Title: ncalda (Neurocalcin-delta A) in Danio rerio

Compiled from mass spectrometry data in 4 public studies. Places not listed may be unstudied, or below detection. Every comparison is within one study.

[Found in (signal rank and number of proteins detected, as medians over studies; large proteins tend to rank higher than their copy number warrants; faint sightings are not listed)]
  PAC2 cells	no. 1900 of 6400 (1 study)
  liver	no. 1800 of 5200 (1 study)
  eye	no. 1500 of 2700 (1 study)
  larval trunk	no. 3500 of 5700 (1 study)